== grip31 Putative ripening-related protein in Vitis vinifera ==

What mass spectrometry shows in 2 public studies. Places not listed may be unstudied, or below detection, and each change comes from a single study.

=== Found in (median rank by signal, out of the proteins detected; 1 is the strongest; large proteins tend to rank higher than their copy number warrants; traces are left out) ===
• berry skin (Vitis vinifera with Vitis berlandieri with Vitis riparia): #1 of 1000 (1 study)
• berry skin: #4 of 1000 (1 study)
• berry skin (Vitis vinifera with Vitis labrusca): #5 of 820 (1 study)
• leaf petiole: #310 of 3900 (1 study)
• leaf petiole (Vitis vinifera with Grapevine red blotch virus): #480 of 4000 (1 study)